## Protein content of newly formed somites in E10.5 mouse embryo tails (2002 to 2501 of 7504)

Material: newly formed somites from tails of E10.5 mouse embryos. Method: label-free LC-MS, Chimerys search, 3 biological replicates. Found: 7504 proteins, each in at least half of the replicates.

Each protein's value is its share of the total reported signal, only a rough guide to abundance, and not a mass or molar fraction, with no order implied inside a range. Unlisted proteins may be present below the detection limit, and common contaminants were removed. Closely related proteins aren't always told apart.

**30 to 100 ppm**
gene,name
A1bg,Alpha-1B-glycoprotein
Aatf,Putative uncharacterized protein
Abcf3,ATP-binding cassette sub-family F member 3
Abi1,Abl interactor 1
Acbd3,"Acyl-Coenzyme A binding domain containing 3, isoform CRA_b"
Acsf2,"Medium-chain acyl-CoA ligase ACSF2, mitochondrial"
Actr10,Actin-related protein 10
Adgrl2,Adhesion G protein-coupled receptor L2
Ado,2-aminoethanethiol dioxygenase
Adpgk,ADP-dependent glucokinase
Ahsa2,Activator of 90 kDa heat shock protein ATPase homolog 2
Aip,AH receptor-interacting protein
Ak4,"Adenylate kinase 4, mitochondrial"
Aldh16a1,Aldehyde dehydrogenase family 16 member A1
Amt,Aminomethyltransferase
Ankfy1,Rabankyrin-5
Anln,Anillin
Apip,Methylthioribulose-1-phosphate dehydratase
Apoa4,Apolipoprotein A-IV
Arfgap3,ADP-ribosylation factor GTPase-activating protein 3
Arg1,Arginase-1
Arhgap5,Rho GTPase activating protein 5
Arhgef1,Rho guanine nucleotide exchange factor 1
Arid1b,AT-rich interactive domain-containing protein 1B
Arl2,ADP-ribosylation factor-like protein 2
Arl8b,ADP-ribosylation factor-like protein 8B
Armc10,Armadillo repeat-containing protein 10
Armc6,Armadillo repeat-containing protein 6
Asf1a,Histone chaperone ASF1A
Asph,Aspartyl/asparaginyl beta-hydroxylase
Atad1,Outer mitochondrial transmembrane helix translocase
Atg7,Ubiquitin-like modifier-activating enzyme ATG7
Atox1,Copper transport protein ATOX1
Atp5mj,"ATP synthase F(0) complex subunit j, mitochondrial"
Atp5mk,"ATP synthase F(0) complex subunit k, mitochondrial"
Atp6v1h,V-type proton ATPase subunit H
AW551984,Expressed sequence AW551984
Bcam,Bcam protein
Bcat2,Branched-chain-amino-acid aminotransferase
Bckdha,"2-oxoisovalerate dehydrogenase subunit alpha, mitochondrial"
Bin1,Myc box-dependent-interacting protein 1
Blvrb,Biliverdin reductase B (Flavin reductase (NADPH))
Bod1l,Biorientation of chromosomes in cell division protein 1-like 1
Bpnt1,"3'(2'),5'-bisphosphate nucleotidase 1"
Brd2,Bromodomain-containing protein 2
Bub1b,Mitotic checkpoint serine/threonine-protein kinase BUB1 beta
Ca14,Carbonic anhydrase 14
Cachd1,VWFA and cache domain-containing protein 1
Camk2g,Putative uncharacterized protein
Capns1,Calpain small subunit 1
Cbfb,Core-binding factor subunit beta
Cbl,E3 ubiquitin-protein ligase CBL
Cbx2,Chromobox protein homolog 2
Ccdc22,Coiled-coil domain-containing protein 22
Ccdc50,Coiled-coil domain containing 50
Ccdc6,Coiled-coil domain-containing protein 6
Ccnb1,Putative uncharacterized protein
Ccnh,Cyclin-H
Cd2bp2,MKIAA1178 protein
Cdc34,Ubiquitin-conjugating enzyme E2 R1
Cdc40,Pre-mRNA-processing factor 17
Cdh2,Cadherin-2
Cdk6,Cyclin-dependent kinase 6
Cdk7,Cyclin-dependent kinase 7
Cdk9,Cyclin-dependent kinase 9
Cemip2,Cell surface hyaluronidase
Cenpe,Centromere-associated protein E
Cep170,Centrosomal protein of 170 kDa
Cggbp1,CGG triplet repeat-binding protein 1
Cgnl1,Cgnl1 protein
Chd8,Chromodomain-helicase-DNA-binding protein 8
Chmp5,Charged multivesicular body protein 5
Cip2a,Protein CIP2A
Clpp,"ATP-dependent Clp protease proteolytic subunit, mitochondrial"
Clpx,"ATP-dependent clpX-like chaperone, mitochondrial"
Cmtr1,Cap-specific mRNA (nucleoside-2'-O-)-methyltransferase 1
Cnot10,CCR4-NOT transcription complex subunit 10
Cnot2,Uncharacterized protein
Cnot3,CCR4-NOT transcription complex subunit 3
Col4a2,Collagen alpha-2(IV) chain
Copz1,"Coatomer protein complex, subunit zeta 1, isoform CRA_c"
Cox7a2,"Cytochrome c oxidase subunit 7A2, mitochondrial"
Cpsf4,Cleavage and polyadenylation specific factor 4 isoform 1
Cpsf7,Cleavage and polyadenylation specificity factor subunit 7
Cpt2,"Carnitine O-palmitoyltransferase 2, mitochondrial"
Creb1,CAMP response element binding protein
Creld2,Protein disulfide isomerase Creld2
Crmp1,Dihydropyrimidinase-related protein 1
Csnk1e,Casein kinase I isoform epsilon
Cstf2,Cleavage stimulation factor subunit 2
Ctc1,CST complex subunit CTC1
Ctcf,Transcriptional repressor CTCF
Ctdp1,Putative uncharacterized protein
Cth,Cystathionine gamma-lyase
Ctsb,Cathepsin B
Cttnbp2nl,CTTNBP2 N-terminal-like protein
Cul4a,Cullin-4A
Cwc27,Spliceosome-associated protein CWC27 homolog
Cyb5b,Putative uncharacterized protein
Dad1,Dolichyl-diphosphooligosaccharide--protein glycosyltransferase subunit DAD1
Dap3,"28S ribosomal protein S29, mitochondrial"
Dbt,"Lipoamide acyltransferase component of branched-chain alpha-keto acid dehydrogenase complex, mitochondrial"
Dcaf1,DDB1- and CUL4-associated factor 1
Dcaf13,DDB1- and CUL4-associated factor 13
Dchs1,Protocadherin-16
Dck,Deoxycytidine kinase
Dctn4,Putative uncharacterized protein
Ddt,D-dopachrome decarboxylase
Ddx24,ATP-dependent RNA helicase DDX24
Ddx50,DEAD (Asp-Glu-Ala-Asp) box polypeptide 50
Ddx51,ATP-dependent RNA helicase DDX51
Ddx54,Putative uncharacterized protein
Dera,Deoxyribose-phosphate aldolase
Dhx37,DEAH (Asp-Glu-Ala-His) box polypeptide 37
Dhx8,MKIAA4096 protein
Dido1,Death-inducer obliterator 1
Dimt1,Dimethyladenosine transferase
Dis3l2,DIS3-like exonuclease 2
Dnajb11,DnaJ homolog subfamily B member 11
Dnajc11,DnaJ homolog subfamily C member 11
Dnph1,5-hydroxymethyl-dUMP N-hydrolase
Dock6,Dedicator of cytokinesis protein 6
Dock9,Dedicator of cytokinesis protein 9
Dpysl4,Dihydropyrimidinase-related protein 4
Dst,Dystonin
Dtl,Denticleless protein homolog
Dusp9,Dual specificity protein phosphatase
Dvl2,Segment polarity protein dishevelled homolog DVL-2
Dync2h1,Cytoplasmic dynein 2 heavy chain 1
Dynlrb1,Dynein light chain roadblock
Dyrk1a,Dual specificity tyrosine-phosphorylation-regulated kinase 1A
Edc3,Enhancer of mRNA-decapping protein 3
Eefsec,Selenocysteine-specific elongation factor
Eif2b1,"Eukaryotic translation initiation factor 2B, subunit 1 (Alpha)"
Eif2b4,Translation initiation factor eIF-2B subunit delta
Emc1,C230096C10Rik protein
Emc8,ER membrane protein complex subunit 8
Emg1,"EMG1 nucleolar protein homolog (S. cerevisiae), isoform CRA_a"
Ensa,Alpha-endosulfine
Eny2,Transcription and mRNA export factor ENY2
Ephb2,Ephrin type-B receptor 2
Ero1a,ERO1-like protein alpha
Etl4,Enhancer trap locus 4
Ets2,Putative uncharacterized protein
Exosc1,Exosome complex component CSL4
Exosc2,Exosome complex component RRP4
Exosc5,Exosome complex component RRP46
Exosc6,Exosome complex component MTR3
Exosc7,Exosome complex exonuclease RRP42
Exosc8,MKIAA4013 protein
Ext2,Putative uncharacterized protein
Fabp7,"Fatty acid-binding protein, brain"
Faf2,FAS-associated factor 2
Fanci,Fanconi anemia group I protein homolog
Fbxo22,F-box only protein 22
Fbxw11,MKIAA0696 protein
Fbxw8,F-box/WD repeat-containing protein 8
Fhod1,FH1/FH2 domain-containing protein 1
Fip1l1,Pre-mRNA 3'-end-processing factor FIP1
Fkbp8,Peptidyl-prolyl cis-trans isomerase FKBP8
Flii,Protein flightless-1 homolog
Fnta,Putative uncharacterized protein
Foxc2,Forkhead box protein C2
Fryl,FRY-like transcription coactivator
Gabpa,GA-binding protein alpha chain
gag-pol,Putative gag-pol protein
Gcat,"2-amino-3-ketobutyrate coenzyme A ligase, mitochondrial"
Gcc2,GRIP and coiled-coil domain-containing protein 2
Gemin4,Gem-associated protein 4
Gfus,Tissue specific transplantation antigen P35B
Gipc1,PDZ domain-containing protein GIPC1
Git1,ARF GTPase-activating protein GIT1
Gja1,Gap junction alpha-1 protein
Gldc,"Glycine dehydrogenase (decarboxylating), mitochondrial"
Gm5814,
Gmppb,Mannose-1-phosphate guanylyltransferase catalytic subunit beta
Gmpr,GMP reductase 1
Gmpr2,GMP reductase 2
Gna13,Guanine nucleotide-binding protein subunit alpha-13
Gng12,Guanine nucleotide-binding protein subunit gamma
Gnl1,Guanine nucleotide-binding protein-like 1
Gpsm1,G-protein-signaling modulator 1
Gpx4,Glutathione peroxidase
Gpx7,Glutathione peroxidase 7
Greb1l,GREB1-like protein
Gstm1,Glutathione S-transferase Mu 1
Gtf2e1,General transcription factor IIE subunit 1
Gtf2f1,General transcription factor IIF subunit 1
Gtf2f2,General transcription factor IIF subunit 2
Gtf3c5,General transcription factor 3C polypeptide 5
Hbb-bh0,Hemoglobin subunit beta-H0
Hbs1l,HBS1-like protein
Hdac6,Histone deacetylase
Herc1,HECT and RLD domain-containing E3 ubiquitin protein ligase family member 1
Hibadh,"3-hydroxyisobutyrate dehydrogenase, mitochondrial"
Hirip3,HIRA-interacting protein 3
Hmox2,Heme oxygenase 2
Hpf1,Histone PARylation factor 1
Hspa13,Heat shock 70 kDa protein 13
Ifitm2,Interferon-induced transmembrane protein 2
Impdh1,Inosine-5'-monophosphate dehydrogenase
Ints10,Integrator complex subunit 10
Ipo8,Importin-8
Irf2bp2,Interferon regulatory factor 2-binding protein 2
Itga6,Integrin alpha-6
Itpa,Inosine triphosphate pyrophosphatase
Itsn1,Intersectin-1
Jmjd6,Phosphatidylserine receptor transcript variant 2
Jpt1,Jupiter microtubule associated homolog 1
Jup,Junction plakoglobin
Kdm2a,F-box and leucine-rich repeat protein 11
Kdm3a,Lysine-specific demethylase 3A
Kif23,Kinesin-like protein KIF23
Kifc1,Kinesin-like protein KIFC1
Klc2,Kinesin light chain 2
Klhdc4,"Kelch domain containing 4, isoform CRA_a"
Knop1,Lysine-rich nucleolar protein 1
Kpna4,Importin subunit alpha-3
Lamp2,"Lysosomal membrane glycoprotein 2, isoform CRA_a"
Lancl2,LanC-like protein 2
Lcp1,Putative uncharacterized protein
Ldb1,LIM domain-binding protein 1
Lef1,"Lymphoid enhancer binding factor 1, isoform CRA_a"
Leo1,RNA polymerase-associated protein LEO1
Letm1,Mitochondrial proton/calcium exchanger protein
Limd2,LIM domain-containing protein 2
Lin7c,Protein lin-7 homolog C
Lsg1,Large subunit GTPase 1 homolog
Lsm14a,Protein LSM14 homolog A
Lss,Lanosterol synthase
Ltn1,E3 ubiquitin-protein ligase listerin
Lypla1,Acyl-protein thioesterase 1
Lzic,Protein LZIC
Lztfl1,Leucine zipper transcription factor-like protein 1
M6pr,Cation-dependent mannose-6-phosphate receptor
Mak16,Protein MAK16 homolog
Map2k4,Putative uncharacterized protein
Map3k4,Mitogen-activated protein kinase kinase kinase 4
Map7d1,MAP7 domain-containing protein 1
Mapk8,Mitogen-activated protein kinase
Mapre2,Microtubule-associated protein RP/EB family member 2
Marchf5,E3 ubiquitin-protein ligase MARCHF5
Mau2,MAU2 chromatid cohesion factor homolog
Mccc2,"Methylcrotonoyl-CoA carboxylase beta chain, mitochondrial"
Mcrip1,Mapk-regulated corepressor-interacting protein 1
Mcts1,Malignant T-cell-amplified sequence 1
Mdc1,Mediator of DNA damage checkpoint protein 1
Med1,Mediator of RNA polymerase II transcription subunit 1
Med17,Mediator of RNA polymerase II transcription subunit 17
Mettl16,Methyltransferase-like protein
Mlh1,DNA mismatch repair protein Mlh1
Mms19,MMS19 nucleotide excision repair protein homolog
Mob4,Putative uncharacterized protein
Mon2,Mon2 protein
Mre11a,"Meiotic recombination 11 homolog A (S. cerevisiae), isoform CRA_c"
Mri1,Methylthioribose-1-phosphate isomerase
Mrpl11,Large ribosomal subunit protein uL11m
Mrpl12,Large ribosomal subunit protein bL12m
Mrpl13,Large ribosomal subunit protein uL13m
Mrpl15,Large ribosomal subunit protein uL15m
Mrpl24,Large ribosomal subunit protein uL24m
Mrpl37,Large ribosomal subunit protein mL37
Mrpl45,Large ribosomal subunit protein mL45
Mrpl47,Large ribosomal subunit protein uL29m
Mrpl9,Mitochondrial ribosomal protein L9
Mrps30,Large ribosomal subunit protein mL65
Mrps5,Small ribosomal subunit protein uS5m
Mrps9,"Mitochondrial ribosomal protein S9, isoform CRA_b"
Msto1,Protein misato homolog 1
Mvd,Diphosphomevalonate decarboxylase
Mydgf,Myeloid-derived growth factor
Naxe,NAD(P)H-hydrate epimerase
Ncbp3,Nuclear cap-binding protein subunit 3
Ncln,BOS complex subunit NCLN
Ndc80,Kinetochore protein NDC80 homolog
Ndufb10,NADH dehydrogenase [ubiquinone] 1 beta subcomplex subunit 10
Ndufb9,NADH dehydrogenase [ubiquinone] 1 beta subcomplex subunit 9
Ndufc2,NADH dehydrogenase [ubiquinone] 1 subunit C2
Ndufs5,NADH dehydrogenase [ubiquinone] iron-sulfur protein 5
Ndufs8,Putative uncharacterized protein
Nelfb,Negative elongation factor B
Nhp2,H/ACA ribonucleoprotein complex subunit 2
Nipbl,Nipped-B-like protein
Nit1,Deaminated glutathione amidase
Nle1,Putative uncharacterized protein
Nln,"Neurolysin, mitochondrial"
Nmd3,60S ribosomal export protein NMD3
Nme7,Nucleoside diphosphate kinase homolog 7
Nol6,Nucleolar protein 6
Nol8,Nucleolar protein 8
Nop10,H/ACA ribonucleoprotein complex subunit 3
Nop9,Putative uncharacterized protein
Npm3,Putative uncharacterized protein
Nras,Nras protein
Nrbp1,Putative uncharacterized protein
Nsa2,Ribosome biogenesis protein NSA2 homolog
Nsd1,Histone-lysine N-methyltransferase
Nt5c2,Cytosolic purine 5'-nucleotidase
Nt5c3b,7-methylguanosine phosphate-specific 5'-nucleotidase
Nub1,NEDD8 ultimate buster 1
Nucks1,Nuclear ubiquitous casein and cyclin-dependent kinase substrate 1
Nudcd3,"NudC domain containing 3, isoform CRA_a"
Nudt2,Bis(5'-nucleosyl)-tetraphosphatase [asymmetrical]
Nufip2,FMR1-interacting protein NUFIP2
Nup43,Nucleoporin Nup43
Nup58,Nucleoporin p58/p45
Obi1,"RIKEN cDNA 2610206B13, isoform CRA_b"
Ociad1,OCIA domain-containing protein 1
Osbpl9,Oxysterol-binding protein
Otud4,OTU domain-containing protein 4
Pacs1,Phosphofurin acidic cluster sorting protein 1
Paip1,Polyadenylate-binding protein-interacting protein 1
Pak1,Serine/threonine-protein kinase PAK 1
Parg,Poly(ADP-ribose) glycohydrolase
Parva,Alpha-parvin
Patz1,POZ (BTB) and AT hook-containing zinc finger 1
Pbx2,Putative uncharacterized protein
Pcbp4,Poly(rC)-binding protein 4
Pcid2,Pcid2 protein
Pck2,Phosphoenolpyruvate carboxykinase
Pclaf,PCNA-associated factor
Pcnt,Pericentrin
Pcyox1,Putative uncharacterized protein
Pdcd10,Programmed cell death protein 10
Pdcl3,Phosducin-like protein 3
Pdlim7,PDZ and LIM domain protein 7
Peg3,Paternally-expressed gene 3 protein
Pgm2,Phosphopentomutase
Pgm3,Phosphoacetylglucosamine mutase
Pgm5,Phosphoglucomutase-like protein 5
Phax,Phosphorylated adapter RNA export protein
Phf14,PHD finger protein 14
Phpt1,14 kDa phosphohistidine phosphatase
Pik3c2a,Phosphatidylinositol 4-phosphate 3-kinase C2 domain-containing subunit alpha
Pitpna,Putative uncharacterized protein
Plod2,"Procollagen-lysine,2-oxoglutarate 5-dioxygenase 2"
Plod3,Multifunctional procollagen lysine hydroxylase and glycosyltransferase LH3
Plpbp,Pyridoxal phosphate homeostasis protein
Pmvk,Phosphomevalonate kinase
Pnpt1,Putative uncharacterized protein
Poglut2,Protein O-glucosyltransferase 2
Pola2,DNA polymerase alpha subunit B
Pold2,DNA polymerase delta subunit 2
Pold3,DNA polymerase delta subunit 3
Polr1b,DNA-directed RNA polymerase I subunit RPA2
Polr1c,Polr1c protein
Polr2i,DNA-directed RNA polymerase II subunit RPB9
Polr3a,DNA-directed RNA polymerase subunit
Pop1,"Processing of 1, ribonuclease P/MRP family, (S. cerevisiae)"
Ppan,Suppressor of SWI4 1 homolog
Ppfia1,Liprin-alpha 1
Ppic,Peptidyl-prolyl cis-trans isomerase C
Ppil2,RING-type E3 ubiquitin-protein ligase PPIL2
Ppm1b,Ppm1b protein
Ppp1cb,Serine/threonine-protein phosphatase PP1-beta catalytic subunit
Pqbp1,Polyglutamine-binding protein 1
Prkci,Protein kinase C
Prpf39,Pre-mRNA-processing factor 39
Psmg2,Proteasome assembly chaperone 2
Ptbp3,Polypyrimidine tract-binding protein 3
Ptgis,Prostacyclin synthase
Ptpn1,Tyrosine-protein phosphatase non-receptor type
Ptpn2,Tyrosine-protein phosphatase non-receptor type 2
Ptprf,Receptor-type tyrosine-protein phosphatase F
Pum2,Pumilio homolog 2
Pygl,"Alpha-1,4 glucan phosphorylase"
Pym1,Partner of Y14 and mago
Q9D937,Uncharacterized protein C11orf98 homolog
Rab3gap1,Putative uncharacterized protein
Rab8a,"RAB8A, member RAS oncogene family, isoform CRA_a"
Rap2c,Ras-related protein Rap-2c
Rasa1,RAS p21 protein activator 1
Rbbp9,Retinoblastoma binding protein 9
Rbm19,Probable RNA-binding protein 19
Rbm27,RNA-binding protein 27
Rbm28,RNA-binding protein 28
Rbmx,"RNA-binding motif protein, X chromosome"
Rcbtb2,RCC1 and BTB domain-containing protein 2
Reps1,RalBP1-associated Eps domain-containing protein 1
Rexo4,RNA exonuclease 4
Rnaseh2a,Ribonuclease H2 subunit A
Rnf214,RING finger protein 214
Rngtt,mRNA-capping enzyme
Rpa3,Replication protein A 14 kDa subunit
Rpap1,RNA polymerase II-associated protein 1
Rpp30,Ribonuclease P protein subunit p30
Rprd2,Regulation of nuclear pre-mRNA domain-containing protein 2
Rraga,Ras-related GTP-binding protein A
Rrp1,Ribosomal RNA processing protein 1 homolog A
Rrp9,U3 small nucleolar RNA-interacting protein 2
Rwdd1,RWD domain-containing protein 1
Saal1,Protein SAAL1
Sap130,Histone deacetylase complex subunit SAP130
Sdad1,Protein SDA1 homolog
Sec62,Translocation protein SEC62
Sec63,Translocation protein SEC63 homolog
Setd2,Histone-lysine N-methyltransferase SETD2
Setd3,Actin-histidine N-methyltransferase
Sf3b4,Splicing factor 3B subunit 4
Sh3bgrl3,SH3 domain-binding glutamic acid-rich-like protein 3
Sh3pxd2b,SH3 and PX domain-containing protein 2B
Sirt1,Sir2alpha
Skic3,Superkiller complex protein 3
Slc16a3,Putative uncharacterized protein
Slc25a1,"Tricarboxylate transport protein, mitochondrial"
Slc25a12,"Electrogenic aspartate/glutamate antiporter SLC25A12, mitochondrial"
Slc4a1,Anion exchange protein
Slc4a1ap,"Solute carrier family 4 (anion exchanger), member 1, adaptor protein"
Sltm,SAFB-like transcription modulator
Smad4,Mothers against decapentaplegic homolog 4
Smc6,Structural maintenance of chromosomes protein 6
Smndc1,Survival of motor neuron-related-splicing factor 30
Smpd4,Sphingomyelin phosphodiesterase 4
Sod2,Superoxide dismutase
Spart,Spartin
Spc24,"SPC24, NDC80 kinetochore complex component, homolog (S. cerevisiae)"
Specc1l,Cytospin-A
Spin1,Spindlin-1
Spout1,28S rRNA (uridine-N(3))-methyltransferase
Sptbn2,Spectrin beta chain
Src,Proto-oncogene tyrosine-protein kinase Src
Srp14,Signal recognition particle 14 kDa protein
Srp9,Signal recognition particle 9 kDa protein
Ssu72,RNA polymerase II subunit A C-terminal domain phosphatase SSU72
Stn1,CST complex subunit STN1
Strip1,Putative uncharacterized protein
Strn,Striatin
Stx12,Putative uncharacterized protein
Supt4h1a,Transcription elongation factor SPT4-A
Suz12,Polycomb protein Suz12
Tarbp2,RISC-loading complex subunit TARBP2
Tbc1d1,TBC1 domain family member 1
Tbc1d13,TBC1 domain family member 13
Tbc1d17,Putative uncharacterized protein
Tcaf1,TRPM8 channel-associated factor 1
Tcf12,Transcription factor 12
Tdp1,Tyrosyl-DNA phosphodiesterase 1
Tes,Putative uncharacterized protein
Tf,Serotransferrin
Thoc3,THO complex subunit 3
Thoc6,THO complex subunit 6 homolog
Thumpd3,tRNA (guanine(6)-N(2))-methyltransferase THUMP3
Tia1,Cytotoxic granule associated RNA binding protein TIA1
Tkfc,Triokinase/FMN cyclase
Tma16,Translation machinery-associated protein 16
Tmem14c,Transmembrane protein 14C
Tmem214,Transmembrane protein 214
Tmem33,Transmembrane protein 33
Tomm22,Mitochondrial import receptor subunit TOM22 homolog
Trappc8,Trafficking protein particle complex 8
Trim24,Transcription intermediary factor 1-alpha
Trmt1l,"RIKEN cDNA 1190005F20, isoform CRA_a"
Trmt6,tRNA (adenine(58)-N(1))-methyltransferase non-catalytic subunit TRM6
Tsc1,Hamartin
Ttr,Transthyretin
Tubgcp3,Gamma-tubulin complex component 3
Ube3c,Ubiquitin-protein ligase E3C
Ubl5,Ubiquitin-like protein 5
Ublcp1,Ubiquitin-like domain-containing CTD phosphatase 1
Ubqln1,Ubqln1 protein
Ubr2,E3 ubiquitin-protein ligase UBR2
Ufc1,Ubiquitin-fold modifier-conjugating enzyme 1
Unc45a,Protein unc-45 homolog A
Uqcr10,Putative uncharacterized protein
Urb1,Nucleolar pre-ribosomal-associated protein 1
Urb2,URB2 ribosome biogenesis 2 homolog (S. cerevisiae)
Usp25,Ubiquitin carboxyl-terminal hydrolase 25
Usp48,Ubiquitin carboxyl-terminal hydrolase 48
Utp25,U3 small nucleolar RNA-associated protein 25 homolog
Utp3,Something about silencing protein 10
Utp4,U3 small nucleolar RNA-associated protein 4 homolog
Vac14,Protein VAC14 homolog
Vamp3,Vesicle-associated membrane protein 3
Vapb,Putative uncharacterized protein
Vcpip1,MKIAA1850 protein
Virma,RIKEN cDNA 1110037F02 gene
Vps36,Vacuolar protein-sorting-associated protein 36
Vps51,Vacuolar protein sorting-associated protein 51 homolog
Wapl,Wings apart-like protein homolog
Wdr33,pre-mRNA 3' end processing protein WDR33
Wdr48,WD repeat-containing protein 48
Wdr74,WD repeat-containing protein 74
Wls,Protein wntless homolog
Wtap,"MCG16685, isoform CRA_d"
Xrcc6,X-ray repair cross-complementing protein 6
Ythdc1,YTH domain-containing protein 1
Ythdf1,"YTH domain family 1, isoform CRA_a"
Zbtb11,Zinc finger and BTB domain-containing protein 11
Zc3h14,Zinc finger CCCH domain-containing protein 14
Zc3h18,"RIKEN cDNA 5830416A07, isoform CRA_c"
Zc3h4,Zinc finger CCCH domain-containing protein 4
Zc3h7b,Zinc finger CCCH type-containing 7B
Zc3hav1l,"Zinc finger CCCH-type, antiviral 1-like"
Zc3hc1,Zinc finger C3HC-type protein 1
Zcchc8,Zinc finger CCHC domain-containing protein 8
Znf22,Zinc finger protein 22
Znf354c,Zinc finger protein 354C
Znf423,Zinc finger protein 423
Znf462,Zinc finger protein 462
Znrd2,Protein ZNRD2